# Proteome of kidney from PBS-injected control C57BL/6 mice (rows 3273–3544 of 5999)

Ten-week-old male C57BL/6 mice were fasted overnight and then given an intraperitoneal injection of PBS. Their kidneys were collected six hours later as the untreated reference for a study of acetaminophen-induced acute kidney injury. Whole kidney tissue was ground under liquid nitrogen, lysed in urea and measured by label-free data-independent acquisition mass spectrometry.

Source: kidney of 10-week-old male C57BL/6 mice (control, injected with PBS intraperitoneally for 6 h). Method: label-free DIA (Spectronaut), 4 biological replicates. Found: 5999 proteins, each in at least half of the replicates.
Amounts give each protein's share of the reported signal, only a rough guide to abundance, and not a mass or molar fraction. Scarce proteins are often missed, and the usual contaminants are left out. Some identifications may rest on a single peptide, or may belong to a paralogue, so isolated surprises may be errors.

Ahctf1 Protein ELYS: 14 ppm
Rpl32 Large ribosomal subunit protein eL32: 14 ppm
Col5a1 Collagen alpha-1(V) chain: 14 ppm
Svil Supervillin: 14 ppm
Smpd1 Sphingomyelin phosphodiesterase: 14 ppm
Flad1 FAD synthase: 14 ppm
Itgb6 Integrin beta-6: 14 ppm
Ufd1 Ubiquitin recognition factor in ER-associated degradation protein 1: 14 ppm
Ano10 Anoctamin-10: 14 ppm
Clip2 CAP-Gly domain-containing linker protein 2: 14 ppm
Ptpn1 Tyrosine-protein phosphatase non-receptor type 1: 14 ppm
Derl2 Derlin-2: 14 ppm
Srxn1 Sulfiredoxin-1: 14 ppm
Ring1 E3 ubiquitin-protein ligase RING1: 14 ppm
Mrps11 Small ribosomal subunit protein uS11m: 14 ppm
Xrn2 5'-3' exoribonuclease 2: 14 ppm
Rnasek Ribonuclease kappa: 14 ppm
P33monox Putative monooxygenase p33MONOX: 14 ppm
Ctr9 RNA polymerase-associated protein CTR9 homolog: 14 ppm
Daam1 Disheveled-associated activator of morphogenesis 1: 14 ppm
Cyp2d10 Cytochrome P450 2D10: 14 ppm
Tmed5 Transmembrane emp24 domain-containing protein 5: 14 ppm
Trmu Mitochondrial tRNA-specific 2-thiouridylase 1: 14 ppm
Prss8 Prostasin: 14 ppm
Dis3 Exosome complex exonuclease RRP44: 14 ppm
Hacd2 Very-long-chain (3R)-3-hydroxyacyl-CoA dehydratase 2: 14 ppm
Ppp1r21 Protein phosphatase 1 regulatory subunit 21: 14 ppm
Traf7 E3 ubiquitin-protein ligase TRAF7: 14 ppm
Gripap1 GRIP1-associated protein 1: 14 ppm
Sdc4 Syndecan-4: 14 ppm
Cux1 Homeobox protein cut-like 1: 14 ppm
Sec22b Vesicle-trafficking protein SEC22b: 14 ppm
Gys1 Glycogen [starch] synthase, muscle: 14 ppm
Mmrn2 Multimerin-2: 14 ppm
Lias Lipoyl synthase, mitochondrial: 14 ppm
Piezo1 Piezo-type mechanosensitive ion channel component 1: 14 ppm
Nemf Ribosome quality control complex subunit NEMF: 14 ppm
Odr4 Protein odr-4 homolog: 14 ppm
Thoc2 THO complex subunit 2: 14 ppm
Phactr4 Phosphatase and actin regulator 4: 14 ppm
Ntsr1 Neurotensin receptor type 1: 14 ppm
Ube2e1/Ube2e3/Ube2e2 Ubiquitin-conjugating enzyme E2 E1: 14 ppm
Rab8b Ras-related protein Rab-8B: 14 ppm
Camk1 Calcium/calmodulin-dependent protein kinase type 1: 14 ppm
Stx8 Syntaxin-8: 14 ppm
Tmem9 Proton-transporting V-type ATPase complex assembly regulator TMEM9: 14 ppm
Dut Deoxyuridine 5'-triphosphate nucleotidohydrolase: 14 ppm
Arglu1 Arginine and glutamate-rich protein 1: 14 ppm
Ube4a Ubiquitin conjugation factor E4 A: 14 ppm
Tnpo3 Transportin-3: 14 ppm
Adpgk ADP-dependent glucokinase: 14 ppm
Tubb6 Tubulin beta-6 chain: 14 ppm
Gpihbp1 Glycosylphosphatidylinositol-anchored high density lipoprotein-binding protein 1: 14 ppm
Lrp1 Prolow-density lipoprotein receptor-related protein 1: 14 ppm
Zc3hav1 Zinc finger CCCH-type antiviral protein 1: 14 ppm
Ppp2r5c Serine/threonine-protein phosphatase 2A 56 kDa regulatory subunit gamma isoform: 14 ppm
Mpp7 MAGUK p55 subfamily member 7: 14 ppm
Abcb1a ATP-dependent translocase ABCB1: 14 ppm
Scpep1 Retinoid-inducible serine carboxypeptidase: 14 ppm
Rnmt mRNA cap guanine-N(7) methyltransferase: 14 ppm
Eif4h Eukaryotic translation initiation factor 4H: 14 ppm
Rab3gap1 Rab3 GTPase-activating protein catalytic subunit: 14 ppm
Yme1l1 ATP-dependent zinc metalloprotease YME1L1: 14 ppm
Tspan6 Tetraspanin-6: 13 ppm
Slc25a19 Mitochondrial thiamine pyrophosphate carrier: 13 ppm
Ppp4r2 Serine/threonine-protein phosphatase 4 regulatory subunit 2: 13 ppm
Fyco1 FYVE and coiled-coil domain-containing protein 1: 13 ppm
Tomm40l Mitochondrial import receptor subunit TOM40B: 13 ppm
Ikbkb Inhibitor of nuclear factor kappa-B kinase subunit beta: 13 ppm
Nasp Nuclear autoantigenic sperm protein: 13 ppm
Eno3 Beta-enolase: 13 ppm
Frg1 Protein FRG1: 13 ppm
Peds1 Plasmanylethanolamine desaturase 1: 13 ppm
Hmbs Porphobilinogen deaminase: 13 ppm
Postn Periostin: 13 ppm
Stim1 Stromal interaction molecule 1: 13 ppm
Cstf2 Cleavage stimulation factor subunit 2: 13 ppm
Tor1aip1 Torsin-1A-interacting protein 1: 13 ppm
Gbp3 Guanylate-binding protein 3: 13 ppm
Uqcc5 Ubiquinol-cytochrome c reductase complex assembly factor 5: 13 ppm
Scyl1 N-terminal kinase-like protein: 13 ppm
Elp1 Elongator complex protein 1: 13 ppm
Adap2 Arf-GAP with dual PH domain-containing protein 2: 13 ppm
Timm21 Mitochondrial import inner membrane translocase subunit Tim21: 13 ppm
Sart1 U4/U6.U5 tri-snRNP-associated protein 1: 13 ppm
Bag5 BAG family molecular chaperone regulator 5: 13 ppm
Tmem223 Transmembrane protein 223: 13 ppm
Zdhhc5 Palmitoyltransferase ZDHHC5: 13 ppm
Inpp5b Type II inositol 1,4,5-trisphosphate 5-phosphatase: 13 ppm
Elp3 Elongator complex protein 3: 13 ppm
Fam3c Protein FAM3C: 13 ppm
Plekhg3 Pleckstrin homology domain-containing family G member 3: 13 ppm
Dnajc6 Auxilin: 13 ppm
Lsr Lipolysis-stimulated lipoprotein receptor: 13 ppm
Mrpl46 Large ribosomal subunit protein mL46: 13 ppm
Sel1l Protein sel-1 homolog 1: 13 ppm
Trappc13 Trafficking protein particle complex subunit 13: 13 ppm
Diaph2 Protein diaphanous homolog 2: 13 ppm
Atg7 Ubiquitin-like modifier-activating enzyme ATG7: 13 ppm
Vipas39 Spermatogenesis-defective protein 39 homolog: 13 ppm
Mfap2 Microfibrillar-associated protein 2: 13 ppm
Clec10a C-type lectin domain family 10 member A: 13 ppm
Ccdc127 Coiled-coil domain-containing protein 127: 13 ppm
Mbl1 Mannose-binding protein A: 13 ppm
Ints4 Integrator complex subunit 4: 13 ppm
Osgep tRNA N6-adenosine threonylcarbamoyltransferase: 13 ppm
Mars2 Methionine--tRNA ligase, mitochondrial: 13 ppm
Nedd4l E3 ubiquitin-protein ligase NEDD4-like: 13 ppm
Slc5a11 Sodium/myo-inositol cotransporter 2: 13 ppm
Q0VG49 Uncharacterized protein C15orf61 homolog: 13 ppm
Pex1 Peroxisomal ATPase PEX1: 13 ppm
Prkab1 5'-AMP-activated protein kinase subunit beta-1: 13 ppm
Commd10 COMM domain-containing protein 10: 13 ppm
Mrpl16 Large ribosomal subunit protein uL16m: 13 ppm
Aplp2 Amyloid beta precursor like protein 2: 13 ppm
Thumpd1 THUMP domain-containing protein 1: 13 ppm
Cd38 ADP-ribosyl cyclase/cyclic ADP-ribose hydrolase 1: 13 ppm
Fcgr2 Low affinity immunoglobulin gamma Fc region receptor II: 13 ppm
Stam Signal transducing adapter molecule 1: 13 ppm
Clip1 CAP-Gly domain-containing linker protein 1: 13 ppm
Hipk2 Homeodomain-interacting protein kinase 2: 13 ppm
Phyhipl Phytanoyl-CoA hydroxylase-interacting protein-like: 13 ppm
Otud6b Deubiquitinase OTUD6B: 13 ppm
Parva Alpha-parvin: 13 ppm
Hmgb2 High mobility group protein B2: 13 ppm
Ppil3 Peptidyl-prolyl cis-trans isomerase-like 3: 13 ppm
Tpk1 Thiamine pyrophosphokinase 1: 13 ppm
Nudt2 Bis(5'-nucleosyl)-tetraphosphatase [asymmetrical]: 13 ppm
Ttc1 Tetratricopeptide repeat protein 1: 13 ppm
Birc6 Dual E2 ubiquitin-conjugating enzyme/E3 ubiquitin-protein ligase BIRC6: 13 ppm
Tmx4 Thioredoxin-related transmembrane protein 4: 13 ppm
Mfsd1 Lysosomal dipeptide transporter MFSD1: 13 ppm
Csnk1g3 Casein kinase I isoform gamma-3: 13 ppm
Map3k5 Mitogen-activated protein kinase kinase kinase 5: 13 ppm
Alkbh5 RNA demethylase ALKBH5: 13 ppm
Arhgap5 Rho GTPase-activating protein 5: 13 ppm
Cog5 Conserved oligomeric Golgi complex subunit 5: 13 ppm
Esam Endothelial cell-selective adhesion molecule: 13 ppm
Lipe Hormone-sensitive lipase: 13 ppm
Gabpa GA-binding protein alpha chain: 13 ppm
Fxr2 RNA-binding protein FXR2: 13 ppm
Abcf2 ATP-binding cassette sub-family F member 2: 13 ppm
Elp2 Elongator complex protein 2: 13 ppm
Ccz1 Vacuolar fusion protein CCZ1 homolog: 13 ppm
Slmap Sarcolemmal membrane-associated protein: 13 ppm
Mcrip1 Mapk-regulated corepressor-interacting protein 1: 13 ppm
C5 Complement C5: 13 ppm
Gnao1 Guanine nucleotide-binding protein G(o) subunit alpha: 13 ppm
Prpf3 U4/U6 small nuclear ribonucleoprotein Prp3: 13 ppm
Fdps Farnesyl pyrophosphate synthase: 13 ppm
Smug1 Single-strand selective monofunctional uracil DNA glycosylase: 13 ppm
Tbc1d17 TBC1 domain family member 17: 13 ppm
Larp4b La-related protein 4B: 13 ppm
Akap10 A-kinase anchor protein 10, mitochondrial: 13 ppm
Tmem259 Membralin: 13 ppm
Aftph Aftiphilin: 13 ppm
Parl Presenilin-associated rhomboid-like protein, mitochondrial: 13 ppm
Mlst8 Target of rapamycin complex subunit LST8: 13 ppm
Cd14 Monocyte differentiation antigen CD14: 13 ppm
Eif2b5 Translation initiation factor eIF2B subunit epsilon: 13 ppm
Xpnpep3 Xaa-Pro aminopeptidase 3: 13 ppm
Polr2b DNA-directed RNA polymerase II subunit RPB2: 13 ppm
Rnf121 E3 ubiquitin ligase Rnf121: 13 ppm
Crp C-reactive protein: 13 ppm
Cd300lg CMRF35-like molecule 9: 13 ppm
Rin3 Ras and Rab interactor 3: 13 ppm
Bcar1 Breast cancer anti-estrogen resistance protein 1: 13 ppm
Ndc1 Nucleoporin NDC1: 13 ppm
Selenoh Selenoprotein H: 13 ppm
Atl2 Atlastin-2: 13 ppm
Top1mt DNA topoisomerase I, mitochondrial: 13 ppm
Bst2 Bone marrow stromal antigen 2: 13 ppm
Pitpnc1 Cytoplasmic phosphatidylinositol transfer protein 1: 13 ppm
Nat8 N-acetyltransferase 8: 12 ppm
Slc39a8 Metal cation symporter ZIP8: 12 ppm
Man1b1 Endoplasmic reticulum mannosyl-oligosaccharide 1,2-alpha-mannosidase: 12 ppm
Zzef1 Zinc finger ZZ-type and EF-hand domain-containing protein 1: 12 ppm
Arfgap3 ADP-ribosylation factor GTPase-activating protein 3: 12 ppm
Nup62 Nuclear pore glycoprotein p62: 12 ppm
Hectd3 E3 ubiquitin-protein ligase HECTD3: 12 ppm
Dhx30 ATP-dependent RNA helicase DHX30: 12 ppm
Slc25a25 Mitochondrial adenyl nucleotide antiporter SLC25A25: 12 ppm
Sema4d Semaphorin-4D: 12 ppm
Sort1 Sortilin: 12 ppm
Fmnl2 Formin-like protein 2: 12 ppm
Aqp3 Aquaporin-3: 12 ppm
Gnaz Guanine nucleotide-binding protein G(z) subunit alpha: 12 ppm
Lrch1 Leucine-rich repeat and calponin homology domain-containing protein 1: 12 ppm
Xrcc6 X-ray repair cross-complementing protein 6: 12 ppm
Mapkapk2 MAP kinase-activated protein kinase 2: 12 ppm
Rps6kb2 Ribosomal protein S6 kinase beta-2: 12 ppm
Sh2d4a SH2 domain-containing protein 4A: 12 ppm
Tmem214 Transmembrane protein 214: 12 ppm
Tmem143 Transmembrane protein 143: 12 ppm
B9d1 B9 domain-containing protein 1: 12 ppm
Nadk NAD kinase: 12 ppm
Nr3c1 Glucocorticoid receptor: 12 ppm
Armc1 Armadillo repeat-containing protein 1: 12 ppm
Nolc1 Nucleolar and coiled-body phosphoprotein 1: 12 ppm
Bak1 Bcl-2 homologous antagonist/killer: 12 ppm
Cdk5rap3 CDK5 regulatory subunit-associated protein 3: 12 ppm
Hhatl Protein-cysteine N-palmitoyltransferase HHAT-like protein: 12 ppm
Sgpl1 Sphingosine-1-phosphate lyase 1: 12 ppm
Pank4 4'-phosphopantetheine phosphatase: 12 ppm
Wscd2 Sialate:O-sulfotransferase 2: 12 ppm
Slc2a9 Solute carrier family 2, facilitated glucose transporter member 9: 12 ppm
Tmem74 Transmembrane protein 74: 12 ppm
Dst Dystonin: 12 ppm
Crbn Protein cereblon: 12 ppm
Mrpl42 Large ribosomal subunit protein mL42: 12 ppm
Nudt21 Cleavage and polyadenylation specificity factor subunit 5: 12 ppm
Cox16 Cytochrome c oxidase assembly protein COX16 homolog, mitochondrial: 12 ppm
Iigp1 Interferon-inducible GTPase 1: 12 ppm
Rbm22 Pre-mRNA-splicing factor RBM22: 12 ppm
Uckl1 Uridine-cytidine kinase-like 1: 12 ppm
Brox BRO1 domain-containing protein BROX: 12 ppm
Cpsf3 Cleavage and polyadenylation specificity factor subunit 3: 12 ppm
Stx16 Syntaxin-16: 12 ppm
Bckdk Branched-chain alpha-ketoacid dehydrogenase kinase: 12 ppm
Nudcd1 NudC domain-containing protein 1: 12 ppm
Hic2 Hypermethylated in cancer 2 protein: 12 ppm
Rgl3 Ral guanine nucleotide dissociation stimulator-like 3: 12 ppm
Eif2s3x Eukaryotic translation initiation factor 2 subunit 3, X-linked: 12 ppm
Tnfaip8 Tumor necrosis factor alpha-induced protein 8: 12 ppm
Htra1 Serine protease HTRA1: 12 ppm
Prdx4 Peroxiredoxin-4: 12 ppm
Ckap5 Cytoskeleton-associated protein 5: 12 ppm
Timm10b Mitochondrial import inner membrane translocase subunit Tim10 B: 12 ppm
Mrps14 Small ribosomal subunit protein uS14m: 12 ppm
Naa35 N-alpha-acetyltransferase 35, NatC auxiliary subunit: 12 ppm
Mterf2 Transcription termination factor 2, mitochondrial: 12 ppm
Ppp6r3 Serine/threonine-protein phosphatase 6 regulatory subunit 3: 12 ppm
Pafah1b3 Platelet-activating factor acetylhydrolase IB subunit alpha1: 12 ppm
Efr3a Protein EFR3 homolog A: 12 ppm
Ttc7a Tetratricopeptide repeat protein 7A: 12 ppm
Nmnat1 Nicotinamide/nicotinic acid mononucleotide adenylyltransferase 1: 12 ppm
G6pc1 Glucose-6-phosphatase catalytic subunit 1: 12 ppm
Lztfl1 Leucine zipper transcription factor-like protein 1: 12 ppm
Nanp N-acylneuraminate-9-phosphatase: 12 ppm
Gale UDP-glucose 4-epimerase: 12 ppm
Nck2 Cytoplasmic protein NCK2: 12 ppm
Mtpn Myotrophin: 12 ppm
Exoc6 Exocyst complex component 6: 12 ppm
Znf512 Zinc finger protein 512: 12 ppm
Git1 ARF GTPase-activating protein GIT1: 12 ppm
Cpsf2 Cleavage and polyadenylation specificity factor subunit 2: 12 ppm
Trappc9 Trafficking protein particle complex subunit 9: 12 ppm
Csnk1d Casein kinase I isoform delta: 12 ppm
Xpo5 Exportin-5: 12 ppm
Dtd1 D-aminoacyl-tRNA deacylase 1: 12 ppm
Gvin1 Interferon-induced very large GTPase 1: 12 ppm
Mcur1 Mitochondrial calcium uniporter regulator 1: 12 ppm
Rab6b Ras-related protein Rab-6B: 12 ppm
Ccny Cyclin-Y: 12 ppm
Limd1 LIM domain-containing protein 1: 12 ppm
Frem1 FRAS1-related extracellular matrix protein 1: 12 ppm
Map2 Microtubule-associated protein 2: 12 ppm
Mtr Methionine synthase: 12 ppm
Parvb Beta-parvin: 12 ppm
Ubac1 Ubiquitin-associated domain-containing protein 1: 12 ppm
Scrn1 Secernin-1: 12 ppm
Slc12a2 Solute carrier family 12 member 2: 12 ppm
Slc1a1 Excitatory amino acid transporter 3: 12 ppm
Smtn Smoothelin: 12 ppm
Slco4c1 Solute carrier organic anion transporter family member 4C1: 12 ppm
Arhgef1 Rho guanine nucleotide exchange factor 1: 12 ppm
Dusp23 Dual specificity protein phosphatase 23: 12 ppm
Vcpip1 Deubiquitinating protein VCPIP1: 12 ppm
Psme4 Proteasome activator complex subunit 4: 12 ppm
Ugt1a6 UDP-glucuronosyltransferase 1A6: 12 ppm
Ppif Peptidyl-prolyl cis-trans isomerase F, mitochondrial: 12 ppm
Pi4k2a Phosphatidylinositol 4-kinase type 2-alpha: 12 ppm